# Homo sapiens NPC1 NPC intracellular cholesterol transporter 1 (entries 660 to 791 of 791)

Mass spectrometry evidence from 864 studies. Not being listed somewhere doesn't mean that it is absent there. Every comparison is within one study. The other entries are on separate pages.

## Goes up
- day 15 of differentiation vs day 0, wild type [human LUHMES cells differentiated towards neurons in culture]: 2.2-fold (n=3)
- M1 macrophages vs monocytes [monocyte-derived myeloid cells from healthy human blood donors vs monocytes from healthy human blood donors]: 4.8-fold (n=3)
- M2 macrophages vs monocytes [monocyte-derived myeloid cells from healthy human blood donors vs monocytes from healthy human blood donors]: 5.8-fold (n=3)
- doxycycline-induced expanded PABPN1 (Ala16) vs vehicle [cytosolic fraction of human MB135 myoblasts with inducible PABPN1 Ala16]: 1.6-fold (n=3)
- TGF-β1 (10 days) vs untreated [human MCF10A cells]: 1.5-fold (n=2)
- FGF2 (24 h) vs control [human MCF-7 breast cancer cells]: 2.1-fold (n=3)
- FGF4 (24 h) vs control [human MCF-7 breast cancer cells]: 2-fold (n=3)
- palbociclib (7 days) vs DMSO, in serum-containing medium [human MDA-MB-231 breast cancer cells]: 2.1-fold (n=2)
- palbociclib (7 days) vs DMSO, serum-free medium for the last 24 h [human MDA-MB-231 breast cancer cells]: 1.9-fold (n=3)
- palbociclib (7 days) vs DMSO [serum-free culture medium of human MDA-MB-231 breast cancer cells]: 1.5-fold (n=3)
- radioresistant vs parental (radiosensitive) [human MDA-MB-231 triple-negative breast cancer cells]: 2.3-fold (n=3)
- CD44 siRNA knockdown vs control [human MDA-MB-468 breast cancer cells]: 1.4-fold (n=3)
- CDS2 knockout vs control sgRNA [human NCI-H2030 lung cancer cells]: 1.6-fold (n=4)
- PRLX-93936 (500 nM, 10 h) vs DMSO [human PANC-1 pancreatic cancer cells]: 1.6-fold (n=3)
- RMC-7977 (168 h) vs DMSO [human PANC-1 pancreatic cancer cells]: 2.5-fold (n=3)
- 500 nM brequinar (7 days) vs DMSO [human PaTu-8902 pancreatic cancer cells]: 1.4-fold (n=3)
- 5 uM brequinar (7 days) vs DMSO [human PaTu-8902 pancreatic cancer cells]: 1.4-fold (n=3)
- compound T (48 h) vs DMSO [human PC3 cells]: 1.8-fold (n=3)
- β-boswellic acid (50 µM, 48 h) vs untreated [human PC-3 prostate cancer cells]: 1.6-fold (n=3)
- signet ring carcinoma cells vs non-cancerous epithelial cells [laser-microdissected cells from formalin-fixed prostate tissue of a patient with signet ring cell carcinoma]: 3.2-fold (n=3)
- doxycycline-induced EWSR1-FLI1 knockdown vs untreated [human RD-ES Ewing sarcoma cells with doxycycline-inducible EWSR1-FLI1 shRNA]: 1.6-fold (n=3)
- day 3 vs day 0 of neuronal induction, 2D culture [human ReNcell neural stem cells differentiated into neurons]: 1.6-fold (n=2)
- differentiated vs undifferentiated, wild type [human SH-SY5Y neuroblastoma cells]: 1.6-fold (n=3)
- differentiation for 10 days vs undifferentiated, wild type [human SH-SY5Y neuroblastoma cells]: 3-fold (n=3)
- abrocitinib 4 weeks vs before treatment, lesional skin [skin tape strips from adults with moderate-to-severe atopic dermatitis, abrocitinib arm]: 2.1-fold (n=11)
- 8 days vs 0 min of differentiation [human pluripotent stem cells differentiating into cerebral organoids]: 1.4-fold (n=4)
- FB23-2 (8 µM, 24 h) vs DMSO [patient-derived SU-DIPGXIII diffuse midline glioma cells]: quantified only in FB23-2 (n=3)
- hypoxia vs normoxia, both at pH 6.4 [human SW1222 colorectal cancer cells]: 2.4-fold (n=3)
- acidic pH 6.4 vs pH 7.4, both in hypoxia [human SW1222 colorectal cancer cells]: 1.9-fold (n=3)
- PMA-differentiated M0 macrophages vs undifferentiated THP-1 monocytes [PMA-differentiated human THP-1 macrophages vs human THP-1 cells]: 3.7-fold (n=3)
- 2% DMSO vs N2B27 medium without DMSO [human naive pluripotent stem cells differentiated in 2D culture toward trophectoderm]: 1.6-fold
- prostratin vs untreated [human U1 promonocytic cells latently infected with HIV-1]: 1.4-fold (n=3)
- temozolomide for 6 days vs untreated [human U251 glioblastoma cells under continuous temozolomide treatment]: 1.5-fold (n=5)
- temozolomide for 10 days vs untreated [human U251 glioblastoma cells under continuous temozolomide treatment]: 1.6-fold (n=5)
- prostratin vs untreated [human U937 promonocytic cells]: 1.3-fold (n=3)
- DON plus prostratin vs untreated [human U937 promonocytic cells]: 1.4-fold (n=3)
- 1 mM glyoxal (48 h) vs untreated [primary human umbilical vein endothelial cells (HUVEC)]: 1.5-fold (n=4)
- 100 mM ethanol for 48 h vs untreated [human VL-17A cells (HepG2 derivative overexpressing alcohol dehydrogenase and CYP2E1)]: 1.5-fold (n=5)
- etoposide-resistant WERI-ETOR vs parental WERI-RB1 [human WERI-RB1 retinoblastoma cells]: 1.5-fold (n=5)

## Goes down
- 22Rv1 prostate cancer cells vs benign RWPE-1 cells, both in MEM [human 22Rv1 prostate cancer cells vs human RWPE-1 benign prostate epithelial cells]: 2-fold (n=3)
- SARS-CoV-2 infection (24 h) vs mock [human Calu-3 cells]: 1.4-fold (n=3)
- indisulam (24 h) vs DMSO [human HCT116 cells]: 2-fold (n=6)
- TSPAN2 overexpression vs CD63 overexpression [extracellular vesicles from human HEK-293T cells]: 7.1-fold (n=3)
- LYSET knockout vs wild type [lysosomes purified from human HEK293T cells]: 2.8-fold (n=3)
- HNF4A DNA-binding domain deletion vs wild type, at day 9 [hepatic progenitor cells (day 9 of differentiation) derived from human embryonic stem cells]: 2.1-fold (n=4)
- HNF4A DNA-binding domain deletion vs wild type, at day 16 [immature hepatocytes (day 16 of differentiation) derived from human embryonic stem cells]: 3.1-fold (n=4)
- iPSC 201B7 vs parental dermal fibroblasts [human induced pluripotent stem cells 201B7 vs human dermal fibroblasts HDF1388 in culture]: 3.7-fold (n=3)
- day 10 of neuronal differentiation vs undifferentiated iPSCs [human KOLF2.1J iPSCs differentiated into neurons in culture]: 2.2-fold (n=5)
- day 14 of neuronal differentiation vs undifferentiated iPSCs [human KOLF2.1J iPSCs differentiated into neurons in culture]: 1.8-fold (n=5)
- day 21 of neuronal differentiation vs undifferentiated iPSCs [human KOLF2.1J iPSCs differentiated into neurons in culture]: 1.9-fold (n=5)
- day 1 vs day 0 of doxycycline-induced NGN3 differentiation [human NGN3-inducible iPSC-derived neurons (NGN3m line) differentiated in culture]: 1.7-fold (n=3)
- chronic BRAF-inhibitor resistant vs parental, both DMSO-treated [human K029A melanoma cells]: 2.7-fold (n=3)
- ATP6V1E1 knockdown vs non-targeting control [lysosomes isolated by Lyso-IP from human K562 CRISPRi cells (total lysosomal extract)]: 1.6-fold (n=3)
- LNCaP prostate cancer cells vs benign RWPE-1 cells, both in MEM [human LNCaP prostate cancer cells vs human RWPE-1 benign prostate epithelial cells]: 2.9-fold (n=3)
- co-culture with neural progenitor cells vs spheroids alone [human MCF-7 breast cancer cells FACS-sorted from 3D spheroids]: 8-fold (n=4)
- human plasma-like medium vs conventional DMEM, both in 2D culture [human MCF-7 breast cancer cells]: 1.6-fold (n=4)
- tamoxifen-resistant (TAMR) vs parental, both serum-starved and unstimulated [human MCF7 breast cancer cells]: 1.6-fold (n=3)
- tamoxifen-resistant (TAMR) cells with 4-hydroxytamoxifen vs parental cells in normal medium [human MCF7 breast cancer cells]: 1.6-fold (n=3)
- Melbourne Medium vs conventional DMEM, both in 2D culture [human MDA-MB-231 breast cancer cells]: 1.6-fold (n=4)
- actinomycin D (18 h) vs untreated [human MDA-MB-231 breast cancer cells]: 1.6-fold (n=5)
- NPC1 knockout vs wild type [human MNT-1 melanoma cells]: quantified only in Wild type (n=3)
- M1 polarization (LPS + IFN-gamma) vs M2 polarization (IL-4 + IL-13) [in vitro polarized macrophages derived from blood monocytes of healthy donors]: 1.7-fold (n=3)
- pancreatoblastoma vs acinar cell carcinoma [formalin-fixed paraffin-embedded pancreas tissue from people]: quantified only in acinar carcinoma (n=10)
- 48 h after enzymatic dissociation vs undissociated monolayer [human induced pluripotent stem cell-derived retinal pigment epithelium monolayers]: 1.6-fold (n=3)
- RAD23B siRNA vs non-targeting control siRNA, in etoposide-induced senescent cells [human WI-38 fibroblasts made senescent by etoposide treatment]: 1.4-fold (n=4)

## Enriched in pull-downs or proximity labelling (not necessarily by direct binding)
- ILS-1 probe with UV crosslinking vs DMSO [avidin pull-downs of the soluble fraction from human A549 cells]: 4.2-fold (n=6)
- ILS-1 probe vs DMSO [avidin pull-downs of the soluble fraction from human A549 cells]: 2.1-fold (n=6)
- HA-calnexin pull-down vs HA tag alone, mock-infected [anti-HA pull-downs from human A549 cells constitutively expressing HA-tagged proteins]: quantified only in CNX mock (n=4)
- HA-SARS-CoV-2 ORF3 pull-down vs control pull-down [anti-HA pull-downs from human A549 cells expressing HA-tagged viral proteins]: quantified only in SARS2 ORF3 (n=4)
- HA-SARS-CoV ORF8 pull-down vs control pull-down [anti-HA pull-downs from human A549 cells expressing HA-tagged viral proteins]: quantified only in SARS ORF8 (n=4)
- HA-SARS-CoV-2 NSP6 pull-down vs control pull-down [anti-HA pull-downs from human A549 cells expressing HA-tagged viral proteins]: quantified only in SARS2 NSP6 (n=4)
- x-alk-IAA probe with UV vs DMSO vehicle [neutravidin pull-downs of clicked probe-labeled proteins from human epithelial cancer cells]: quantified only in x-alk-IAA UV (n=4)
- x-alk-IAA probe with UV vs without UV [neutravidin pull-downs of clicked probe-labeled proteins from human epithelial cancer cells]: quantified only in x-alk-IAA UV (n=4)
- CD47 pull-down vs control vector [anti-HA pull-downs from human glioblastoma cells]: 5.8-fold (n=3)
- HA lysosome IP vs FLAG control IP, both DMSO-treated [lysosome immunoprecipitates (LysoIP, HA-tagged) from patient-derived glioblastoma stem-like cells vs FLAG-tag control immunoprecipitates from patient-derived glioblastoma stem-like cells]: quantified only in HA DMSO (n=4)
- miniTurbo-NEDD4-1 proximity labeling vs miniTurbo alone [streptavidin pull-downs of biotinylated proteins from human T-REx Flp-In HEK293 cells expressing Flag-miniTurbo]: 73-fold (n=2)
- TurboID-TMEM192 vs cytosolic TurboID-NES, both after starvation and replenishment [streptavidin pull-downs of biotinylated proteins from human Flp-In T-REx 293 cells expressing TurboID fusions]: 200-fold (n=3)
- GlcNAz labeling vs no GlcNAz [GlcNAz click-chemistry pull-downs from human HEK293T cells]: 5.4-fold (n=3)
- TMEM192-3xHA vs TMEM192-2xFLAG IP, in parental cells [lysosome immunoprecipitations from human 293T cells expressing tagged TMEM192]: 190-fold (n=4)
- TMEM192-3xHA vs TMEM192-2xFLAG IP, in TECPR2 mutant cells [lysosome immunoprecipitations from human 293T cells expressing tagged TMEM192]: 180-fold (n=4)
- FAM134B BiCAP pull-down vs control vector pull-down [anti-GFP BiCAP pull-downs from human HEK293T cells co-expressing V1 and V2 constructs]: 4.5-fold (n=3)
- FAM134B BiCAP pull-down vs control vector pull-down, both with Torin 1 [anti-GFP BiCAP pull-downs from human HEK293T cells co-expressing V1 and V2 constructs]: 4.9-fold (n=3)
- with hydroxylamine vs without hydroxylamine [acyl-biotin exchange pull-downs from human HEK293T cells]: 5.2-fold (n=2)
- lysosomal APEX2 (LAMP1) vs cytosolic APEX2 (NES) [streptavidin pull-downs of APEX2-biotinylated proteins from human HEK293T cells]: 27-fold (n=3)
- late endosome/lysosome APEX2 (LAMTOR1) vs cytosolic APEX2 (NES) [streptavidin pull-downs of APEX2-biotinylated proteins from human HEK293T cells]: 10-fold (n=3)
- FLAG-USP19 pull-down vs FLAG-MXRA8 pull-down [anti-FLAG pull-downs from human HEK293T cells]: 2.3-fold (n=4)
- ER-tag anti-HA IP vs control-tag IP [human HEK293T cells expressing EMC3-mScarlet epitope-tag constructs]: quantified only in ER IP (n=3)
- proN6pA probe (100 µM) vs DMSO [probe-labelled protein enrichments from human HEK293T cells]: 2.3-fold (n=4)
- surface-biotinylated capture vs control capture, hypoxia [streptavidin pull-downs from patient-derived glioblastoma culture U3017MG]: quantified only in Surface hypoxia (n=3)
- endocytosed biotinylated capture vs control capture, hypoxia [streptavidin pull-downs from patient-derived glioblastoma culture U3017MG]: quantified only in Endocytosed hypoxia (n=3)
- 3D spheres enriched for cancer stem cells vs adherent 2D culture [primary high-grade serous ovarian cancer cells derived from patient ascites and cultured ex vivo]: 2.7-fold (n=10)
- probe 1 vs Navtemadlin alone without probe [streptavidin-enriched proteins from human SJSA-1 cells photo-crosslinked with clickable probes]: quantified only in Probe 1 (n=4)
- probe 2 vs Navtemadlin alone without probe [streptavidin-enriched proteins from human SJSA-1 cells photo-crosslinked with clickable probes]: quantified only in Probe 2 (n=4)
- GFP-FAM134B pull-down vs GFP alone [anti-GFP pull-downs from human U2OS cells]: quantified only in FAM134B DMSO (n=3)
- surface-biotinylated capture vs control capture, normoxia [streptavidin pull-downs from human U87MG glioma cells]: quantified only in Surface normoxia (n=3)
- surface-biotinylated capture vs control capture, hypoxia [streptavidin pull-downs from human U87MG glioma cells]: quantified only in Surface hypoxia (n=3)
- endocytosed biotinylated capture vs control capture, normoxia [streptavidin pull-downs from human U87MG glioma cells]: quantified only in Endocytosed normoxia (n=3)
- endocytosed biotinylated capture vs control capture, hypoxia [streptavidin pull-downs from human U87MG glioma cells]: quantified only in Endocytosed hypoxia (n=3)

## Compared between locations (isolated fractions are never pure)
- embryonal carcinoma cells vs foreskin fibroblasts [Homo sapiens]: 4.5-fold lower (n=3)
- late vs early endosomes, infected without amphotericin B [Homo sapiens A549 cells]: 7.8-fold higher (n=3)
- cancer-associated fibroblasts vs cancer cell lines [Homo sapiens]: 2.7-fold higher (n=3)
- P2 subpopulation vs unfractionated bulk sEVs [Homo sapiens cardiac progenitor cells extracellular vesicles]: quantified only in P2 middle (n=4)
- P1 vs P2 subpopulation [small extracellular vesicles from human cardiac progenitor cell cultures, SEC-separated]: 2.7-fold lower (n=4)
- P3 vs P2 subpopulation [small extracellular vesicles from human cardiac progenitor cell cultures, SEC-separated]: quantified only in P2 middle (n=4)
- membrane/organelle fraction vs cytosol, resting cells [Homo sapiens CD4+ T cells]: 3.7-fold higher (n=3)
- heavy EVs vs small EVs [conditioned medium of human DiFi colorectal cancer cells grown in a 3D hollow-fiber bioreactor]: 2.9-fold higher (n=4)
- non-vesicular fraction vs small EVs [conditioned medium of human DiFi colorectal cancer cells grown in a 3D hollow-fiber bioreactor]: 7.6-fold lower (n=4)
- embryonic stem cells vs foreskin fibroblasts [Homo sapiens]: 44-fold lower (n=3)
- fibroblasts vs embryonic stem cells [Homo sapiens]: 2.7-fold higher (n=3)
- fibroblastic foci vs IPF alveoli [laser-capture microdissected formalin-fixed lung tissue from humans]: 5.3-fold higher (n=12)
- fibroblasts vs iPSCs [Homo sapiens]: 3.2-fold higher (n=3)
- foreskin fibroblasts vs H9 embryonic stem cells [Homo sapiens]: 2-fold higher (n=3)
- foreskin fibroblasts vs HS980 embryonic stem cells [Homo sapiens]: 1.9-fold higher (n=3)
- nuclear vs cytoplasmic fraction, mock-infected [Homo sapiens foreskin fibroblasts]: 1.9-fold lower (n=3)
- HBMEC/ciB vs hCMEC/D3 plasma membrane [Homo sapiens plasma membrane]: 1.8-fold lower (n=3)
- plasma membrane vs whole cell lysate [Homo sapiens HEK293 cells]: 11-fold higher (n=3)
- nuclear fraction vs cytoplasmic fraction [Homo sapiens HEK293F cells]: 3.8-fold lower (n=4)
- microsomes vs cell lysate [human HEK293T cells expressing cleavable epitope-tagged REEP5]: 2.1-fold higher (n=3)
- hepatic stellate cells vs hepatocytes [Homo sapiens]: 13-fold higher (n=3)
- HepG2 cells vs PH5CH hepatocytes [Homo sapiens]: 2.4-fold higher (n=3)
- HT-29 cells vs iPSCs [Homo sapiens]: 1.8-fold lower (n=3)
- neurites vs somata, wild-type ZNF804A [Homo sapiens iPSC-derived cortical neurons]: 2-fold lower (n=5)
- KURAMOCHI vs OVSAHO cells [Homo sapiens]: 1.7-fold lower (n=6)
- KURAMOCHI vs CAOV3 cells [Homo sapiens]: 4.3-fold lower (n=6)
- liver sinusoidal endothelial cells vs hepatocytes [Homo sapiens]: 3.9-fold higher (n=3)
- ductal organoids vs exocrine tissue [Homo sapiens]: 2.5-fold higher (n=2)
- RKO cells vs iPSCs [Homo sapiens]: 2.1-fold lower (n=3)
- RS4;11 B-ALL cells vs EBV B lymphoblastoid cells [Homo sapiens cell surface]: 3.8-fold higher (n=3)
- fibroblast-like synoviocytes vs mesenchymal stromal cells [Homo sapiens]: 2.1-fold higher (n=5)
- extruded nanovesicles vs whole cell lysate [Homo sapiens trophectoderm stem cells]: 1.7-fold higher (n=5)
- whole adipose tissue vs stromal vascular fraction [Homo sapiens]: 1.6-fold lower (n=7)

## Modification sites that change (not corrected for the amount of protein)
- K1180 ubiquitination (diGly remnant on lysine) (O15118): CCNF knockout vs wild type [human SH-SY5Y cells]: 1.5-fold higher (n=4)